== avtA (Valine--pyruvate aminotransferase), Escherichia coli ==

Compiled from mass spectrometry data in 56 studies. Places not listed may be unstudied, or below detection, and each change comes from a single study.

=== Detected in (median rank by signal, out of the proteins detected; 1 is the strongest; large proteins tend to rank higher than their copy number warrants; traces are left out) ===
* cultured cells (Escherichia coli with Escherichia virus T7)  no. 880 of 2700 (1 study)
* cultured cells  no. 900 of 1900 (47 studies, middle half 740 to 1200)
* cultured cells (Escherichia coli with Piromyces finnis)  no. 830 of 1600 (1 study)
* cultured cells (Escherichia coli with Escherichia phage hildybeyeler)  no. 1200 of 2400 (1 study)
* biofilm  no. 1600 of 2400 (1 study)

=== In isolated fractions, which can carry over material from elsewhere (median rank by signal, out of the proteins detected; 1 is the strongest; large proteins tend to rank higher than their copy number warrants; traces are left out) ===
* cultured cells, membrane vesicles  no. 370 of 1500 (1 study)
* cultured cells, protein aggregates  no. 480 of 2400 (1 study)
* cultured cells, soluble fraction  no. 460 of 2100 (1 study)
* cultured cells, membrane vesicles, gradient fraction 8  no. 490 of 2000 (1 study)

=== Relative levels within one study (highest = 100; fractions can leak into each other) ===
* fractions of cultured cells: membrane vesicles 100, membrane vesicles, gradient fraction 8 96, membrane vesicles, gradient fraction 10 70, membrane vesicles, gradient fraction 7 67, down to membrane vesicles, gradient fraction 3 34

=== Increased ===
* aerobic vs anaerobic growth, wild type, in uropathogenic Escherichia coli CFT073 cells grown in MOPS glucose minimal medium: 1.5-fold (n=3)
* 90 min outgrowth vs stationary phase (0 min), in Escherichia coli K-12 cells growing in LB: 2.7-fold (n=2)
* exponential phase vs lag phase, in Escherichia coli K-12 DH5α cells grown in M9LB medium: 1.4-fold (n=3)
* hfq deletion vs wild type, in Escherichia coli K-12 MG1655 cells grown in Gutnick minimal medium and nitrogen-starved for 24 h: 1.7-fold (n=3)
* tusA deletion vs wild type, in Escherichia coli BW25113 cells grown anaerobically in LB with nitrate: 1.6-fold (n=3)
* mnmA deletion vs wild type, in Escherichia coli BW25113 cells grown anaerobically in LB with nitrate: 1.9-fold (n=3)

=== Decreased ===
* norvaline added vs no addition, editing-deficient IleRS with clpB deletion, in Escherichia coli K-12 cells: 2.6-fold (n=4)
* norvaline added vs no addition, editing-deficient IleRS, in Escherichia coli K-12 cells: 2.7-fold (n=4)
* early stationary phase vs exponential phase, in Escherichia coli K-12 DH5α cells grown in M9LB medium: 1.6-fold (n=3)
* sdsR deletion vs wild type, in Escherichia coli K-12 MG1655 cells grown in Gutnick minimal medium and nitrogen-starved for 24 h: 1.6-fold (n=3)
* K4M* strain vs K4e parental strain, during mevalonate production, in engineered formatotrophic Escherichia coli K4 strains carrying the mevalonate pathway plasmid: 5.7-fold (n=4)
* evolved K4Me2 vs K4e parental strain, during mevalonate production, in engineered formatotrophic Escherichia coli K4 strains carrying the mevalonate pathway plasmid: 2.3-fold (n=4)
* K4M* strain vs K4e parental strain, in engineered formatotrophic Escherichia coli K4 strains: 2.6-fold (n=3)
* evolved K4Me1 vs K4e parental strain, in engineered formatotrophic Escherichia coli K4 strains: 1.5-fold (n=3)
* evolved K4Me2 vs K4e parental strain, in engineered formatotrophic Escherichia coli K4 strains: 2.6-fold (n=3)
* glucose plus casamino acids vs glucose only, argR deletion, in Escherichia coli BW25113 cells grown in M9 minimal medium: 1.6-fold (n=3)

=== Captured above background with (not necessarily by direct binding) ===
* phosphohistidine analog probe pull-down vs methyl control probe pull-down, in photoaffinity probe streptavidin pull-downs from Escherichia coli K-12 lysate: 13-fold (n=3)

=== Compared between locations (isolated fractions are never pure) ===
* outer membrane vesicles vs parent whole bacteria, in Escherichia coli cultured cells: 16-fold higher (n=3)